Streptomyces coelicolor SCO1626, Cytochrome P450

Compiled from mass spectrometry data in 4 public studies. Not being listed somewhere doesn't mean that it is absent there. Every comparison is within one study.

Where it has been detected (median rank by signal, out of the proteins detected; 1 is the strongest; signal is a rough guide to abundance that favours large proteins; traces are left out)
- cultured cells  rank 350 of 2000 (3 studies, 280 to 580)

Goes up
- mycelium of Streptomyces coelicolor M145 from batch fermentations | 41 h vs 29 h after inoculation (after vs before phosphate depletion) | 1.7x (n=3)

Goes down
- mycelium of Streptomyces coelicolor M1152 from batch fermentations vs mycelium of Streptomyces coelicolor M145 from batch fermentations | M1152 vs M145 at 33 h after inoculation | 5.7x (n=3)
- Streptomyces coelicolor colonies grown on SFM agar | strain 2H1A vs wild type | 1.8x (n=3)
- Streptomyces coelicolor colonies grown on SFM agar | strain 2H1I vs wild type | 34x (n=3)
- Streptomyces coelicolor colonies grown on SFM agar | strain 8H1B vs wild type | 18x (n=3)
- Streptomyces coelicolor colonies grown on SFM agar | strain 9H1A vs wild type | quantified only in Wild type (n=3)
- Streptomyces coelicolor colonies grown on SFM agar | strain 9H1B vs wild type | 16x (n=3)